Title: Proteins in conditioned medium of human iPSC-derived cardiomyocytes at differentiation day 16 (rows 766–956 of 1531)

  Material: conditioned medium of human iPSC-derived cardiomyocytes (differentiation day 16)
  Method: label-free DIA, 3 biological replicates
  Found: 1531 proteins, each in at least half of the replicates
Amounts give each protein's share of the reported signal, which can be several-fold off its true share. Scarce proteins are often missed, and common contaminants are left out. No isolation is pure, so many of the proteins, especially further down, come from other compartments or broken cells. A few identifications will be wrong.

rank	gene_name	description	share (ppm)	seen_in	known_location
766	CCT3	T-complex protein 1 subunit gamma	94	3/3	cytoplasm
767	RPL22	Large ribosomal subunit protein eL22	94	3/3	cytoplasm
768	FUCA2	Plasma alpha-L-fucosidase	93	3/3	secreted
769	RARRES2	Retinoic acid receptor responder protein 2	92	3/3	secreted
770	CLTB	Clathrin light chain B	92	3/3	cytoplasmic vesicle membrane and membrane
771	RAB6A	Ras-related protein Rab-6A	92	3/3	Golgi and cytoplasmic vesicle
772	KHDRBS1	KH domain-containing, RNA-binding, signal transduction-associated protein 1	92	3/3	nucleus and cytoplasm
773	EIF3H	Eukaryotic translation initiation factor 3 subunit H	91	3/3	cytoplasm
774	TPI1	Triosephosphate isomerase	91	3/3	cytoplasm
775	BPNT2	Golgi-resident adenosine 3',5'-bisphosphate 3'-phosphatase	91	3/3	Golgi
776	NUDT4	Diphosphoinositol polyphosphate phosphohydrolase 2	91	3/3	cytoplasm
777	SEMA5A	Semaphorin-5A	91	3/3	membrane
778	PCDHB2	Protocadherin beta-2	91	3/3	cell membrane
779	BMP2	Bone morphogenetic protein 2	90	3/3	secreted
780	EPCAM	Epithelial cell adhesion molecule	90	3/3	lateral cell membrane and cell junction
781	HNRNPA0	Heterogeneous nuclear ribonucleoprotein A0	90	3/3	nucleus
782	ANXA6	Annexin A6	90	3/3	cytoplasm and melanosome
783	PLPBP	Pyridoxal phosphate homeostasis protein	90	3/3	
784	SEPTIN9	Septin-9	90	3/3	cytoplasm and cytoskeleton
785	ETF1	Eukaryotic peptide chain release factor subunit 1	90	3/3	cytoplasm
786	SHBG	Sex hormone-binding globulin	89	3/3	secreted
787	AHNAK	Neuroblast differentiation-associated protein AHNAK	89	3/3	nucleus
788	GSTA1/GSTA2	Glutathione S-transferase A1	89	3/3	cytoplasm
789	MAP1B	Microtubule-associated protein 1B	89	3/3	cytoplasm and cytoskeleton
790	DNAJC3	DnaJ homolog subfamily C member 3	89	2/3	endoplasmic reticulum
791	DNASE1	Deoxyribonuclease-1	88	3/3	secreted and zymogen granule
792	RPL24	Large ribosomal subunit protein eL24	88	3/3	cytoplasm
793	DKK1	Dickkopf-related protein 1	88	2/3	secreted
794	GGT3P/GGT1	Putative glutathione hydrolase 3 proenzyme	88	3/3	membrane
795	RPS16	Small ribosomal subunit protein uS9	87	3/3	cytoplasm and nucleus
796	CRKL	Crk-like protein	87	3/3	
797	CCT4	T-complex protein 1 subunit delta	87	3/3	cytoplasm and melanosome
798	CNPY2	Protein canopy homolog 2	87	3/3	endoplasmic reticulum
799	UBE2V1	Ubiquitin-conjugating enzyme E2 variant 1	87	3/3	nucleus
800	AKR1A1	Aldo-keto reductase family 1 member A1	86	3/3	cytoplasm and cytosol
801	G3BP1	Ras GTPase-activating protein-binding protein 1	86	3/3	cytoplasm and cytosol
802	PUF60	Poly(U)-binding-splicing factor PUF60	86	3/3	nucleus
803	S100A11	Protein S100-A11	86	3/3	cytoplasm and nucleus
804	SAFB	Scaffold attachment factor B1	85	3/3	nucleus
805	WARS1	Tryptophan--tRNA ligase, cytoplasmic	85	3/3	cytoplasm
806	FTH1	Ferritin heavy chain	85	3/3	cytoplasm and lysosome
807	ADGRL3	Adhesion G protein-coupled receptor L3	84	3/3	cell membrane and postsynaptic cell membrane
808	SSBP1	Single-stranded DNA-binding protein, mitochondrial	84	3/3	mitochondrion
809	MATN3	Matrilin-3	84	3/3	secreted
810	U2AF2	Splicing factor U2AF 65 kDa subunit	84	3/3	nucleus
811	PTPRG	Receptor-type tyrosine-protein phosphatase gamma	84	3/3	membrane
812	ACP1	Low molecular weight phosphotyrosine protein phosphatase	84	3/3	cytoplasm
813	CREG1	Protein CREG1	83	3/3	secreted
814	RPL17	Large ribosomal subunit protein uL22	83	3/3	cytoplasm
815	UBE2K	Ubiquitin-conjugating enzyme E2 K	83	3/3	cytoplasm
816	FGFR4	Fibroblast growth factor receptor 4	83	3/3	cell membrane and endosome
817	UBE2M	NEDD8-conjugating enzyme Ubc12	83	3/3	
818	PPP1CB	Serine/threonine-protein phosphatase PP1-beta catalytic subunit	83	3/3	cytoplasm and nucleus
819	ACOT7	Cytosolic acyl coenzyme A thioester hydrolase	83	3/3	cytoplasm and cytosol
820	CNDP2	Cytosolic non-specific dipeptidase	83	3/3	cytoplasm
821	SORD	Sorbitol dehydrogenase	82	3/3	mitochondrion and cell projection
822	GYG1	Glycogenin-1	82	3/3	cytoplasm and nucleus
823	PDLIM1	PDZ and LIM domain protein 1	82	3/3	cytoplasm and cytoskeleton
824	MYLK	Myosin light chain kinase, smooth muscle	82	3/3	cytoplasm and cell projection
825	CAPN1	Calpain-1 catalytic subunit	81	3/3	cytoplasm and cell membrane
826	EIF5	Eukaryotic translation initiation factor 5	81	3/3	cytoplasm
827	LHPP	Phospholysine phosphohistidine inorganic pyrophosphate phosphatase	81	2/3	cytoplasm and nucleus
828	EIF2S1	Eukaryotic translation initiation factor 2 subunit 1	80	3/3	cytoplasm and stress granule
829	EFHD2	EF-hand domain-containing protein D2	80	3/3	membrane raft
830	PALM2AKAP2	PALM2-AKAP2 fusion protein	80	3/3	apical cell membrane
831	PTBP1	Polypyrimidine tract-binding protein 1	80	3/3	nucleus
832	WDR77	Methylosome protein WDR77	79	3/3	nucleus and cytoplasm
833	NONO	Non-POU domain-containing octamer-binding protein	79	3/3	nucleus and nucleolus
834	DCUN1D1	DCN1-like protein 1	79	3/3	nucleus and cytoplasm
835	CYCS	Cytochrome c	78	3/3	mitochondrion
836	MLEC	Malectin	78	3/3	endoplasmic reticulum
837	CHMP4B	Charged multivesicular body protein 4b	78	2/3	cytoplasm and cytosol
838	PAK2	Serine/threonine-protein kinase PAK 2	78	3/3	cytoplasm and nucleus
839	ADAMTS12	A disintegrin and metalloproteinase with thrombospondin motifs 12	77	3/3	secreted and extracellular space
840	AREG	Amphiregulin	77	3/3	membrane
841	PRSS23	Serine protease 23	77	3/3	secreted
842	PTGFRN	Prostaglandin F2 receptor negative regulator	77	3/3	endoplasmic reticulum and Golgi
843	TALDO1	Transaldolase	77	3/3	nucleus and cytoplasm
844	ARL3	ADP-ribosylation factor-like protein 3	77	3/3	Golgi and cytoplasm
845	THRAP3	Thyroid hormone receptor-associated protein 3	77	3/3	nucleus and nucleoplasm
846	SEMA7A	Semaphorin-7A	76	3/3	cell membrane
847	ARPP19	cAMP-regulated phosphoprotein 19	76	2/3	cytoplasm
848	SNRPB/SNRPN	Small nuclear ribonucleoprotein-associated proteins B and B'	76	2/3	cytoplasm and cytosol
849	GASK1B	Golgi-associated kinase 1B	76	3/3	Golgi
850	COPS6	COP9 signalosome complex subunit 6	76	3/3	nucleus and cytoplasm
851	TRIP10	Cdc42-interacting protein 4	76	3/3	cytoplasm and cytoskeleton
852	LTBP3	Latent-transforming growth factor beta-binding protein 3	75	3/3	secreted and extracellular space
853	SUGT1	Protein SGT1 homolog	75	3/3	cytoplasm and nucleus
854	COPZ1	Coatomer subunit zeta-1	75	3/3	cytoplasm and Golgi
855	HNRNPR	Heterogeneous nuclear ribonucleoprotein R	74	3/3	nucleus and microsome
856	FERMT2	Fermitin family homolog 2	74	3/3	cytoplasm and cell cortex
857	MANF	Mesencephalic astrocyte-derived neurotrophic factor	74	3/3	secreted and endoplasmic reticulum
858	ROR1	Inactive tyrosine-protein kinase transmembrane receptor ROR1	74	3/3	membrane and cell projection
859	LAMB2	Laminin subunit beta-2	73	3/3	secreted and extracellular space
860	HSPH1	Heat shock protein 105 kDa	73	3/3	cytoplasm
861	HLA-H	Putative HLA class I histocompatibility antigen, alpha chain H	73	2/3	cell membrane
862	RCSD1	CapZ-interacting protein	73	3/3	
863	CAMK2D	Calcium/calmodulin-dependent protein kinase type II subunit delta	72	2/3	cell membrane and sarcolemma
864	RNH1	Ribonuclease inhibitor	72	3/3	cytoplasm and nucleus
865	GP1BA	Platelet glycoprotein Ib alpha chain	72	2/3	membrane
866	TNFAIP6	Tumor necrosis factor-inducible gene 6 protein	72	2/3	secreted
867	SEPTIN11	Septin-11	72	3/3	cytoplasm and cytoskeleton
868	CNTN1	Contactin-1	72	3/3	cell membrane
869	NRBP1	Nuclear receptor-binding protein	72	3/3	cytoplasm and cell cortex
870	GANAB	Neutral alpha-glucosidase AB	72	3/3	endoplasmic reticulum and Golgi
871	SRI	Sorcin	72	3/3	cytoplasm and sarcoplasmic reticulum membrane
872	LRRC4B	Leucine-rich repeat-containing protein 4B	72	3/3	membrane and presynaptic cell membrane
873	GET3	ATPase GET3	72	3/3	cytoplasm and endoplasmic reticulum
874	FABP1	Fatty acid-binding protein, liver	71	3/3	cytoplasm
875	RTRAF	RNA transcription, translation and transport factor protein	71	3/3	nucleus and cytoplasm
876	SEC13	Protein SEC13 homolog	71	3/3	cytoplasmic vesicle and copii-coated vesicle membrane
877	CRELD1	Protein disulfide isomerase CRELD1	71	3/3	membrane
878	EFNB3	Ephrin-B3	70	3/3	membrane
879	PLXNB2	Plexin-B2	70	3/3	cell membrane
880	FUBP1	Far upstream element-binding protein 1	70	3/3	nucleus
881	SPINT1	Kunitz-type protease inhibitor 1	70	3/3	secreted and cytoplasm
882	SARNP	SAP domain-containing ribonucleoprotein	69	2/3	nucleus
883	RALA	Ras-related protein Ral-A	69	3/3	cell membrane and cleavage furrow
884	CNN1	Calponin-1	69	3/3	
885	FAM151A	Protein FAM151A	69	3/3	membrane
886	HDGFL3	Hepatoma-derived growth factor-related protein 3	69	2/3	nucleus
887	SDK1	Protein sidekick-1	69	3/3	cell membrane and synapse
888	MAN1C1	Mannosyl-oligosaccharide 1,2-alpha-mannosidase IC	69	3/3	Golgi
889	EDIL3	EGF-like repeat and discoidin I-like domain-containing protein 3	69	2/3	secreted
890	CORO1B	Coronin-1B	69	3/3	cytoplasm and cytoskeleton
891	CDV3	Protein CDV3 homolog	68	3/3	cytoplasm
892	ATRN	Attractin	68	3/3	cell membrane and secreted
893	ITGA1	Integrin alpha-1	68	3/3	membrane
894	RWDD1	RWD domain-containing protein 1	68	3/3	
895	LSAMP	Limbic system-associated membrane protein	68	2/3	cell membrane
896	MYOM1	Myomesin-1	68	3/3	cytoplasm and myofibril
897	ACAA1	3-ketoacyl-CoA thiolase, peroxisomal	68	3/3	peroxisome
898	PRDX3	Thioredoxin-dependent peroxide reductase, mitochondrial	68	3/3	mitochondrion and cytoplasm
899	SCUBE1	Signal peptide, CUB and EGF-like domain-containing protein 1	67	2/3	secreted and cell membrane
900	EPDR1	Mammalian ependymin-related protein 1	67	3/3	lysosome and secreted
901	CCN1	CCN family member 1	67	3/3	secreted
902	MMP11	Stromelysin-3	67	2/3	secreted and extracellular space
903	DIABLO	Diablo IAP-binding mitochondrial protein	67	2/3	mitochondrion and cytoplasm
904	NRCAM	Neuronal cell adhesion molecule	67	3/3	cell membrane and cell projection
905	PPP1R2	Protein phosphatase inhibitor 2	67	3/3	
906	PTGR1	Prostaglandin reductase 1	67	3/3	cytoplasm
907	ARPC3	Actin-related protein 2/3 complex subunit 3	66	3/3	cytoplasm and cytoskeleton
908	LOXL1	Lysyl oxidase homolog 1	66	2/3	secreted and extracellular space
909	ESD	S-formylglutathione hydrolase	66	3/3	cytoplasm and cytoplasmic vesicle
910	PPIE	Peptidyl-prolyl cis-trans isomerase E	66	3/3	nucleus
911	GLO1	Lactoylglutathione lyase	66	3/3	
912	NANS	N-acetylneuraminate-9-phosphate synthase	66	3/3	
913	SYNCRIP	Heterogeneous nuclear ribonucleoprotein Q	66	3/3	cytoplasm and microsome
914	EIF3I	Eukaryotic translation initiation factor 3 subunit I	65	3/3	cytoplasm
915	ZNF428	Zinc finger protein 428	65	2/3	
916	PDLIM3	PDZ and LIM domain protein 3	65	3/3	cytoplasm and myofibril
917	SF3A1	Splicing factor 3A subunit 1	65	3/3	nucleus
918	RPL38	Large ribosomal subunit protein eL38	65	2/3	cytoplasm
919	HGD	Homogentisate 1,2-dioxygenase	64	3/3	
920	FKBP2	Peptidyl-prolyl cis-trans isomerase FKBP2	64	3/3	endoplasmic reticulum
921	ECH1	Delta(3,5)-Delta(2,4)-dienoyl-CoA isomerase, mitochondrial	64	3/3	mitochondrion and peroxisome
922	S100A14	Protein S100-A14	64	3/3	cytoplasm
923	IMPA1	Inositol monophosphatase 1	64	3/3	cytoplasm
924	ADAMTS1	A disintegrin and metalloproteinase with thrombospondin motifs 1	64	3/3	secreted and extracellular space
925	ATP1A1	Sodium/potassium-transporting ATPase subunit alpha-1	64	2/3	cell membrane and basolateral cell membrane
926	KLKB1	Plasma kallikrein	64	3/3	secreted
927	PSMD4	26S proteasome non-ATPase regulatory subunit 4	63	3/3	
928	HMGCS1	Hydroxymethylglutaryl-CoA synthase, cytoplasmic	63	3/3	cytoplasm
929	F12	Coagulation factor XII	63	3/3	secreted
930	NPEPPS	Puromycin-sensitive aminopeptidase	63	3/3	cytoplasm and cytosol
931	THSD4	Thrombospondin type-1 domain-containing protein 4	63	3/3	secreted and extracellular space
932	MRC2	C-type mannose receptor 2	63	3/3	membrane
933	LSM4	U6 snRNA-associated Sm-like protein LSm4	63	3/3	nucleus
934	ANXA4	Annexin A4	62	3/3	zymogen granule membrane
935	ISYNA1	Inositol-3-phosphate synthase 1	62	3/3	cytoplasm
936	PFDN5	Prefoldin subunit 5	62	3/3	nucleus and cytoplasm
937	TGFBR3	Transforming growth factor beta receptor type 3	62	3/3	cell membrane and secreted
938	NEU1	Sialidase-1	62	3/3	lysosome and cell membrane
939	LSR	Lipolysis-stimulated lipoprotein receptor	62	3/3	cell membrane and cell junction
940	POSTN	Periostin	62	3/3	Golgi and secreted
941	RPS18	Small ribosomal subunit protein uS13	62	3/3	cytoplasm
942	EIF3G	Eukaryotic translation initiation factor 3 subunit G	61	3/3	cytoplasm and nucleus
943	BCHE	Cholinesterase	61	3/3	secreted
944	SLC8A1	Sodium/calcium exchanger 1	61	3/3	cell membrane
945	YARS1	Tyrosine--tRNA ligase, cytoplasmic	61	3/3	cytoplasm and nucleus
946	ADAM19	Disintegrin and metalloproteinase domain-containing protein 19	61	3/3	membrane
947	CFHR1	Complement factor H-related protein 1	61	2/3	secreted
948	CAB39	Calcium-binding protein 39	60	3/3	cytoplasm
949	PFDN1	Prefoldin subunit 1	60	3/3	
950	HAGH	Hydroxyacylglutathione hydrolase, mitochondrial	60	3/3	mitochondrion and cytoplasm
951	SRP14	Signal recognition particle 14 kDa protein	60	3/3	cytoplasm
952	DCBLD1	Discoidin, CUB and LCCL domain-containing protein 1	60	3/3	membrane
953	MESD	LRP chaperone MESD	60	3/3	endoplasmic reticulum
954	AK1	Adenylate kinase isoenzyme 1	59	3/3	cytoplasm
955	NUDT21	Cleavage and polyadenylation specificity factor subunit 5	59	3/3	nucleus and cytoplasm
956	RPS15A	Small ribosomal subunit protein uS8	59	3/3	cytoplasm and nucleus